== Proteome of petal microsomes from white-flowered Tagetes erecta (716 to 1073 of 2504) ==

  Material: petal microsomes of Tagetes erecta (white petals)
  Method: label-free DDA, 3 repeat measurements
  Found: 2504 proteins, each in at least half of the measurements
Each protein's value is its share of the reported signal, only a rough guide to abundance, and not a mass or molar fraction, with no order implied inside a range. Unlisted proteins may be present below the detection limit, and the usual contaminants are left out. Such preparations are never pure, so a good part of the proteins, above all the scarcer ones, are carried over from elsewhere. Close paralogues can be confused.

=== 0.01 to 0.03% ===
  LOC110863790 – 3-ketoacyl-CoA synthase 11-like
  LOC110864403 – probable phospholipid hydroperoxide glutathione peroxidase isoform X1
  LOC110864410 – short-chain dehydrogenase TIC 32, chloroplastic-like
  LOC110864574 – fumarate hydratase 1, mitochondrial-like
  LOC110864748 – vesicle-associated protein 1-3
  LOC110864809 – methylenetetrahydrofolate reductase 1-like
  LOC110864874 – cytochrome b5-like
  LOC110864886 – ketol-acid reductoisomerase, chloroplastic-like
  LOC110864909 – intracellular protein transport protein USO1-like
  LOC110865074 – uncharacterized protein LOC110865074
  LOC110865084 – glycine dehydrogenase (decarboxylating) A, mitochondrial-like
  LOC110865560 – protein RETICULATA-RELATED 3, chloroplastic-like
  LOC110865567 – phosphomethylethanolamine N-methyltransferase-like isoform X1
  LOC110865669 – aminopeptidase M1
  LOC110865710 – structural maintenance of chromosomes protein 3
  LOC110865769 – proteasome subunit alpha type-4
  LOC110865976 – triosephosphate isomerase, cytosolic-like
  LOC110866391 – nascent polypeptide-associated complex subunit alpha-like protein 1
  LOC110866558 – uridine 5'-monophosphate synthase-like
  LOC110866626 – 1-acyl-sn-glycerol-3-phosphate acyltransferase 2-like
  LOC110867545 – splicing factor 3B subunit 1-like
  LOC110867550 – 26S proteasome non-ATPase regulatory subunit 1 homolog A-like
  LOC110867810 – calcium-dependent protein kinase 1-like
  LOC110867916 – isocitrate dehydrogenase
  LOC110867921 – gamma-tubulin complex component 3
  LOC110867977 – long chain acyl-CoA synthetase 4-like
  LOC110868062 – protein STRICTOSIDINE SYNTHASE-LIKE 5-like
  LOC110868100 – phospholipase D delta-like isoform X1
  LOC110868104 – thiol-disulfide oxidoreductase LTO1-like
  LOC110868132 – protein TOC75-3, chloroplastic-like
  LOC110868208 – 60S ribosomal protein L26-1-like
  LOC110868305 – adenosine kinase 2-like isoform X1
  LOC110868490 – uncharacterized protein LOC110868490
  LOC110868558 – probable nucleolar protein 5-2
  LOC110868572 – mitochondrial phosphate carrier protein 3, mitochondrial-like
  LOC110868684 – delta(12) fatty acid desaturase DES8.11-like
  LOC110868758 – oxygen-evolving enhancer protein 1, chloroplastic-like
  LOC110868761 – protein COBRA-like
  LOC110868940 – eukaryotic translation initiation factor 3 subunit F-like
  LOC110869094 – putative H/ACA ribonucleoprotein complex subunit 1-like protein 1
  LOC110869247 – PRA1 family protein B3-like
  LOC110870058 – importin subunit beta-1-like, partial
  LOC110870589 – dynamin-2A-like
  LOC110870694 – acyl-coenzyme A thioesterase 9, mitochondrial isoform X1
  LOC110871925 – 10 kDa chaperonin, mitochondrial-like
  LOC110872035 – serine/threonine-protein kinase HT1-like
  LOC110872090 – internal alternative NAD(P)H-ubiquinone oxidoreductase A2, mitochondrial-like
  LOC110872133 – ABC transporter F family member 4
  LOC110872464 – 26S proteasome non-ATPase regulatory subunit 4 homolog
  LOC110872470 – V-type proton ATPase subunit G 1-like
  LOC110872694 – chloroplast envelope quinone oxidoreductase homolog
  LOC110872801 – uncharacterized protein LOC110872801
  LOC110873070 – N-terminal acetyltransferase A complex catalytic subunit NAA10-like
  LOC110873143 – superoxide dismutase
  LOC110873333 – ER membrane protein complex subunit 2-like
  LOC110873421 – mitochondrial import receptor subunit TOM40-1-like
  LOC110873424 – CBS domain-containing protein CBSX3, mitochondrial-like
  LOC110873484 – uncharacterized protein LOC110873484
  LOC110873533 – calcineurin B-like protein 2
  LOC110873549 – dynamin-related protein 1E-like
  LOC110873719 – alternative NAD(P)H-ubiquinone oxidoreductase C1, chloroplastic/mitochondrial
  LOC110873882 – protein argonaute MEL1-like isoform X1
  LOC110873902 – probable serine/threonine-protein kinase BSK3
  LOC110874230 – V-type proton ATPase subunit D-like
  LOC110876653 – callose synthase 9
  LOC110876907 – phosphoglucan, water dikinase, chloroplastic isoform X1
  LOC110877028 – myosin-17-like
  LOC110877030 – protein bem46-like isoform X1
  LOC110877071 – 3-ketoacyl-CoA synthase 2-like
  LOC110877271 – proteasome subunit beta type-3-A
  LOC110877489 – probable carboxylesterase 18
  LOC110877606 – novel plant SNARE 13-like
  LOC110878007 – glucose-6-phosphate isomerase 1, chloroplastic
  LOC110878291 – protein CELLULOSE SYNTHASE INTERACTIVE 1-like
  LOC110878314 – isocitrate dehydrogenase
  LOC110878421 – protoporphyrinogen oxidase, mitochondrial
  LOC110878455 – probable metal-nicotianamine transporter YSL6
  LOC110878486 – rac-like GTP-binding protein ARAC1
  LOC110878510 – probable prolyl 4-hydroxylase 10
  LOC110878574 – fructokinase-2
  LOC110879097 – glucan endo-1,3-beta-glucosidase 8-like
  LOC110879214 – protease Do-like 8, chloroplastic isoform X1
  LOC110879256 – uncharacterized protein LOC110879256
  LOC110879294 – protease Do-like 1, chloroplastic
  LOC110879349 – calcium-transporting ATPase 1-like
  LOC110879358 – endoglucanase 9
  LOC110879439 – protein TIC 22, chloroplastic
  LOC110879516 – glucose-6-phosphate isomerase, cytosolic
  LOC110879560 – histone H3.3
  LOC110879642 – 40S ribosomal protein S19-3-like
  LOC110879692 – probable methyltransferase PMT2 isoform X1
  LOC110879703 – malate dehydrogenase, chloroplastic-like
  LOC110879746 – 40S ribosomal protein S7
  LOC110879770 – betaine aldehyde dehydrogenase 1, chloroplastic-like
  LOC110879822 – aldehyde dehydrogenase family 2 member B4, mitochondrial-like
  LOC110879871 – callose synthase 10
  LOC110880092 – pleiotropic drug resistance protein 1-like
  LOC110880218 – transmembrane 9 superfamily member 7
  LOC110880221 – protein ROOT HAIR DEFECTIVE 3-like
  LOC110882272 – enolase-like
  LOC110882526 – aspartate aminotransferase, mitochondrial-like
  LOC110883818 – eukaryotic peptide chain release factor subunit 1-3
  LOC110883842 – exocyst complex component SEC6
  LOC110883985 – succinate--CoA ligase
  LOC110884133 – asparagine--tRNA ligase, cytoplasmic 1-like
  LOC110884179 – villin-3-like
  LOC110884238 – fumarylacetoacetase
  LOC110884690 – squalene synthase-like
  LOC110884853 – magnesium-protoporphyrin IX monomethyl ester [oxidative] cyclase, chloroplastic
  LOC110885468 – dihydrolipoyl dehydrogenase 2, chloroplastic-like
  LOC110885476 – elongation factor 1-gamma 1-like
  LOC110885481 – stromal 70 kDa heat shock-related protein, chloroplastic-like
  LOC110885486 – ras-related protein RABA2a
  LOC110885627 – D-3-phosphoglycerate dehydrogenase 1, chloroplastic-like
  LOC110885841 – uncharacterized protein LOC110885841
  LOC110885875 – multiple organellar RNA editing factor 8, chloroplastic/mitochondrial-like isoform X1
  LOC110885967 – 50S ribosomal protein L6, chloroplastic isoform X1
  LOC110886152 – 3-hydroxyisobutyryl-CoA hydrolase 1-like isoform X1
  LOC110886181 – calcium-transporting ATPase 9, plasma membrane-type-like
  LOC110886236 – mannose-P-dolichol utilization defect 1 protein homolog 2
  LOC110886274 – UBX domain-containing protein 1
  LOC110886390 – uncharacterized protein At1g04910
  LOC110886423 – pectinesterase 1
  LOC110886434 – 25.3 kDa vesicle transport protein
  LOC110886486 – subtilisin-like protease SBT1.4
  LOC110886508 – ribulose bisphosphate carboxylase/oxygenase activase, chloroplastic-like
  LOC110886644 – transmembrane 9 superfamily member 11
  LOC110886678 – N-terminal acetyltransferase A complex auxiliary subunit NAA15-like isoform X1
  LOC110886700 – NHP2-like protein 1
  LOC110887025 – methylmalonate-semialdehyde dehydrogenase [acylating], mitochondrial-like isoform X1
  LOC110888468 – ER membrane protein complex subunit 2-like
  LOC110889119 – acetyl-CoA carboxylase 1-like
  LOC110889255 – 14-3-3-like protein
  LOC110889491 – GDP-mannose 4,6 dehydratase 1
  LOC110889530 – cytochrome c
  LOC110889591 – uncharacterized protein LOC110889591
  LOC110889742 – glucose-1-phosphate adenylyltransferase small subunit, chloroplastic/amyloplastic
  LOC110889996 – root phototropism protein 3
  LOC110890060 – cell division protein FtsZ homolog 1, chloroplastic
  LOC110890063 – 65-kDa microtubule-associated protein 1-like
  LOC110890161 – thiosulfate/3-mercaptopyruvate sulfurtransferase 1, mitochondrial
  LOC110890162 – phosphoglycerate kinase, cytosolic-like
  LOC110890313 – uncharacterized protein LOC110890313 isoform X1
  LOC110890443 – exocyst complex component SEC5A-like
  LOC110890491 – malignant T-cell-amplified sequence 1-A
  LOC110890569 – coatomer subunit epsilon-1-like
  LOC110890642 – NADH dehydrogenase [ubiquinone] 1 alpha subcomplex subunit 6
  LOC110891057 – uncharacterized protein LOC110891057
  LOC110891321 – coatomer subunit delta-2-like
  LOC110893728 – eukaryotic initiation factor 4A-15-like
  LOC110893752 – peroxiredoxin-2B-like
  LOC110893953 – leucine aminopeptidase 2, chloroplastic-like
  LOC110894115 – peroxiredoxin-2F, mitochondrial
  LOC110894153 – mitogen-activated protein kinase kinase 5-like
  LOC110894205 – transmembrane 9 superfamily member 7-like
  LOC110894355 – uncharacterized protein LOC110894355
  LOC110894934 – actin-depolymerizing factor 1-like
  LOC110894967 – probable signal peptidase complex subunit 2
  LOC110895815 – uncharacterized protein LOC110895815 isoform X2
  LOC110895947 – 60S ribosomal protein L13-1-like
  LOC110896017 – ATP synthase subunit delta', mitochondrial-like
  LOC110896070 – ATP-citrate synthase alpha chain protein 1
  LOC110896191 – ureidoglycolate hydrolase
  LOC110897374 – protein VACUOLELESS1-like
  LOC110897387 – basic transcription factor 3-like
  LOC110897396 – delta(24)-sterol reductase
  LOC110897458 – phosphoenolpyruvate carboxylase 2
  LOC110897788 – ATP-citrate synthase beta chain protein 2-like
  LOC110897855 – uncharacterized protein LOC110897855
  LOC110897866 – importin subunit alpha-2-like
  LOC110897924 – monocopper oxidase-like protein SKU5
  LOC110898129 – apyrase 2-like
  LOC110898385 – ras-related protein RABC2a-like
  LOC110898430 – ABC transporter G family member 12-like
  LOC110898549 – putative clathrin assembly protein At2g25430
  LOC110898552 – ATP synthase subunit b', chloroplastic
  LOC110898591 – vacuolar protein sorting-associated protein 41 homolog
  LOC110898706 – phosphoribulokinase, chloroplastic-like
  LOC110898726 – kinesin-like protein KIN-14B
  LOC110898794 – DNA damage-repair/toleration protein DRT100-like
  LOC110898900 – cytochrome b6-f complex iron-sulfur subunit, chloroplastic-like
  LOC110899077 – enhancer of mRNA-decapping protein 4-like
  LOC110899257 – 26S proteasome non-ATPase regulatory subunit 7 homolog A-like
  LOC110899323 – uncharacterized protein LOC110899323 isoform X1
  LOC110899403 – 60S ribosomal protein L38
  LOC110899433 – beta-amyrin synthase-like
  LOC110899479 – cellulose synthase-like protein G3
  LOC110899515 – signal recognition particle receptor subunit beta-like
  LOC110899566 – beta-adaptin-like protein B
  LOC110899786 – glyoxysomal fatty acid beta-oxidation multifunctional protein MFP-a-like
  LOC110899789 – glyoxysomal fatty acid beta-oxidation multifunctional protein MFP-a-like
  LOC110899927 – dicarboxylate transporter 2.1, chloroplastic-like
  LOC110900016 – anthocyanidin 3-O-glucosyltransferase 2-like
  LOC110900223 – 3-dehydroquinate synthase, chloroplastic
  LOC110903690 – developmentally-regulated G-protein 3-like
  LOC110903700 – phenylalanine--tRNA ligase alpha subunit, cytoplasmic-like
  LOC110903771 – probable cytosolic oligopeptidase A
  LOC110903921 – alpha-mannosidase 2
  LOC110904014 – 2-dehydro-3-deoxyphosphooctonate aldolase 1
  LOC110904044 – aldehyde dehydrogenase family 2 member B7, mitochondrial-like
  LOC110904056 – 50S ribosomal protein L12, chloroplastic-like
  LOC110904074 – nuclear transport factor 2
  LOC110904155 – uncharacterized protein LOC110904155
  LOC110904212 – glucomannan 4-beta-mannosyltransferase 2-like
  LOC110904215 – protein TIC 100
  LOC110904236 – eukaryotic translation initiation factor 3 subunit A-like
  LOC110904307 – ruvB-like protein 1
  LOC110904574 – heat shock 70 kDa protein 15-like
  LOC110904842 – isocitrate dehydrogenase
  LOC110904870 – ferritin-2, chloroplastic-like
  LOC110905035 – valine--tRNA ligase, mitochondrial 1-like
  LOC110905076 – xyloglucan galactosyltransferase XLT2
  LOC110908158 – probable alkaline/neutral invertase D
  LOC110908380 – sulfite reductase 1 [ferredoxin], chloroplastic-like
  LOC110908465 – protein disulfide-isomerase-like
  LOC110908521 – probable voltage-gated potassium channel subunit beta isoform X1
  LOC110908642 – probable aldo-keto reductase 4
  LOC110908663 – spliceosome-associated protein 130 A
  LOC110908755 – calcium load-activated calcium channel-like
  LOC110908791 – 14-3-3-like protein GF14 psi
  LOC110908792 – T-complex protein 1 subunit zeta 1-like
  LOC110909071 – phospholipid:diacylglycerol acyltransferase 1-like
  LOC110909190 – kinesin-like protein KIN-14E
  LOC110909241 – mannitol dehydrogenase-like
  LOC110909353 – protein CELLULOSE SYNTHASE INTERACTIVE 1-like
  LOC110909894 – acetyl-coenzyme A carboxylase carboxyl transferase subunit alpha, chloroplastic-like
  LOC110910151 – uncharacterized protein Os08g0359500-like
  LOC110910990 – glutamate-1-semialdehyde 2,1-aminomutase, chloroplastic-like
  LOC110911006 – eukaryotic translation initiation factor 3 subunit M-like
  LOC110911066 – SNF1-related protein kinase catalytic subunit alpha KIN10-like
  LOC110911518 – SKP1-like protein 1B
  LOC110911526 – mitochondrial outer membrane protein porin of 36 kDa-like
  LOC110911572 – synaptotagmin-2-like
  LOC110911582 – translocon-associated protein subunit alpha
  LOC110911777 – aspartyl protease AED3-like
  LOC110911832 – gamma carbonic anhydrase 2, mitochondrial-like
  LOC110912173 – ABC transporter B family member 28
  LOC110912208 – ras-related protein RABB1b
  LOC110912451 – phosphoinositide phosphatase SAC6-like
  LOC110912673 – dolichyl-diphosphooligosaccharide--protein glycosyltransferase subunit 1A-like
  LOC110912799 – patellin-3-like
  LOC110912806 – probable mediator of RNA polymerase II transcription subunit 36b
  LOC110913012 – ribulose bisphosphate carboxylase/oxygenase activase, chloroplastic-like
  LOC110913315 – myosin-9-like
  LOC110913840 – structural maintenance of chromosomes protein 1
  LOC110914978 – calcium permeable stress-gated cation channel 1-like
  LOC110915000 – protein disulfide isomerase-like 1-6
  LOC110915035 – probable LRR receptor-like serine/threonine-protein kinase At1g07650
  LOC110915062 – UMP-CMP kinase 3-like isoform X3
  LOC110915603 – UTP--glucose-1-phosphate uridylyltransferase
  LOC110915658 – arginase 1, mitochondrial
  LOC110915739 – signal peptidase complex catalytic subunit SEC11C-like isoform X1
  LOC110915759 – nucleoside diphosphate kinase 2, chloroplastic-like
  LOC110915888 – eukaryotic translation initiation factor 5-like
  LOC110916181 – uncharacterized oxidoreductase At4g09670-like
  LOC110916523 – protein ACCUMULATION AND REPLICATION OF CHLOROPLASTS 6, chloroplastic-like
  LOC110916633 – protein transport protein Sec61 subunit alpha-like
  LOC110917191 – aminoacylase-1 isoform X1
  LOC110917268 – synaptotagmin-5-like
  LOC110917508 – coatomer subunit alpha-1-like
  LOC110917941 – ribonuclease TUDOR 1-like
  LOC110918063 – calcium-dependent protein kinase 26
  LOC110918195 – protein transport protein SEC31 homolog B-like isoform X1
  LOC110918460 – probable dolichyl-diphosphooligosaccharide--protein glycosyltransferase subunit 3B
  LOC110918530 – serine/threonine-protein kinase STY8-like
  LOC110918538 – ketol-acid reductoisomerase, chloroplastic-like
  LOC110918567 – probable quinone oxidoreductase
  LOC110918725 – calcium sensing receptor, chloroplastic isoform X1
  LOC110918963 – L-ascorbate peroxidase, cytosolic
  LOC110919216 – probable beta-D-xylosidase 7
  LOC110919814 – exocyst complex component SEC3A-like
  LOC110920324 – transmembrane protein 147
  LOC110920587 – sterol 14-demethylase
  LOC110920597 – 60S ribosomal protein L6-like
  LOC110920688 – vesicle transport v-SNARE 13-like
  LOC110920697 – binding partner of ACD11 1-like
  LOC110920775 – delta-aminolevulinic acid dehydratase, chloroplastic
  LOC110920820 – plasma membrane ATPase 1-like
  LOC110920838 – ORM1-like protein 3
  LOC110920923 – rac-like GTP-binding protein RAC1
  LOC110921272 – glycerate dehydrogenase
  LOC110921297 – endoplasmic reticulum-Golgi intermediate compartment protein 3-like
  LOC110921450 – 26S proteasome non-ATPase regulatory subunit 2 homolog A-like
  LOC110921577 – cycloartenol-C-24-methyltransferase-like
  LOC110921920 – T-complex protein 1 subunit epsilon
  LOC110922048 – uncharacterized protein LOC110922048
  LOC110922150 – hydroxymethylglutaryl-CoA synthase-like isoform X1
  LOC110923197 – probable LRR receptor-like serine/threonine-protein kinase At4g20940
  LOC110924034 – alpha-1,4-glucan-protein synthase
  LOC110924113 – translocation protein SEC62-like
  LOC110925345 – putative phosphatidylglycerol/phosphatidylinositol transfer protein DDB_G0282179
  LOC110925759 – probable 26S proteasome non-ATPase regulatory subunit 3
  LOC110925958 – 3-oxoacyl-[acyl-carrier-protein] synthase I, chloroplastic
  LOC110926066 – metal tolerance protein 1-like
  LOC110926490 – embryogenesis-associated protein EMB8-like
  LOC110926540 – cytochrome c oxidase subunit 5C-1
  LOC110927277 – UDP-glucuronate 4-epimerase 6-like
  LOC110927332 – cysteine synthase-like isoform X1
  LOC110928685 – synaptotagmin-5-like
  LOC110928783 – tubulin alpha-2 chain
  LOC110928814 – NADP-dependent glyceraldehyde-3-phosphate dehydrogenase
  LOC110928831 – uncharacterized protein LOC110928831
  LOC110929171 – aconitate hydratase, cytoplasmic-like
  LOC110929181 – mitochondrial outer membrane protein porin 4-like
  LOC110929217 – putative 4-hydroxy-4-methyl-2-oxoglutarate aldolase 2
  LOC110929796 – ATP-dependent 6-phosphofructokinase 6-like isoform X1
  LOC110929812 – peroxisomal 2,4-dienoyl-CoA reductase-like
  LOC110930119 – nucleosome assembly protein 1
  LOC110930337 – berberine bridge enzyme-like 21
  LOC110930439 – uncharacterized protein LOC110930439
  LOC110930523 – beta-glucosidase 44-like
  LOC110930802 – glucan endo-1,3-beta-glucosidase 8-like
  LOC110930905 – protein argonaute 4-like
  LOC110930952 – uncharacterized protein LOC110930952 isoform X1
  LOC110931063 – NAD-dependent malic enzyme 59 kDa isoform, mitochondrial-like
  LOC110935427 – coatomer subunit beta-1
  LOC110935433 – D-3-phosphoglycerate dehydrogenase 3, chloroplastic-like
  LOC110935440 – pectinesterase-like
  LOC110935725 – pre-mRNA-processing-splicing factor 8A
  LOC110935818 – uncharacterized protein LOC110935818
  LOC110936002 – cytochrome P450 71A2-like
  LOC110936394 – coatomer subunit alpha-1-like
  LOC110936439 – vacuolar protein sorting-associated protein 26A
  LOC110936627 – protein TOC75-3, chloroplastic-like
  LOC110936659 – protein disulfide-isomerase 5-2-like
  LOC110936966 – ABC transporter C family member 2-like isoform X1
  LOC110937073 – exocyst complex component SEC15B
  LOC110937478 – uncharacterized protein LOC110937478 isoform X1
  LOC110937508 – pyruvate dehydrogenase E1 component subunit alpha, mitochondrial-like
  LOC110937684 – peroxisomal membrane protein 11D
  LOC110937926 – fructose-1,6-bisphosphatase, chloroplastic-like
  LOC110938083 – ras-related protein RABB1c-like
  LOC110938157 – cyprosin-like
  LOC110939579 – pyrophosphate-energized membrane proton pump 3
  LOC110939647 – oxygen-evolving enhancer protein 2, chloroplastic-like
  LOC110939796 – calcineurin subunit B-like isoform X1
  LOC110939809 – villin-3-like
  LOC110939818 – calcium-dependent protein kinase 7-like
  LOC110940093 – neutral ceramidase 2-like
  LOC110940300 – beta-amyrin 28-oxidase-like
  LOC110940449 – protein ROOT HAIR DEFECTIVE 3-like isoform X1
  LOC110940579 – protein ENHANCED DISEASE RESISTANCE 2-like isoform X1
  LOC110940593 – calcineurin subunit B-like
  LOC110940673 – ABC transporter G family member 11
  LOC110941059 – cytochrome P450 77A2-like
  LOC110941075 – acetyl-CoA carboxylase 1-like isoform X1
  LOC110941098 – pyruvate kinase 1, cytosolic-like
  LOC110941205 – probable L-ascorbate peroxidase 6, chloroplastic isoform X1
  LOC110941206 – aldehyde dehydrogenase family 3 member H1 isoform X1
  LOC110941291 – thylakoid lumenal 29 kDa protein, chloroplastic
  LOC110941402 – eukaryotic translation initiation factor 3 subunit I-like
  LOC110941531 – mitochondrial phosphate carrier protein 3, mitochondrial-like
  LOC110941716 – argininosuccinate synthase, chloroplastic-like
  LOC110941795 – geranylgeranyl diphosphate reductase, chloroplastic
  LOC110943336 – probable glutathione peroxidase 4
  LOC110943710 – 40S ribosomal protein S24-1-like
  LOC110943788 – uncharacterized protein At5g02240-like
  LOC110944353 – eukaryotic translation initiation factor 3 subunit D-like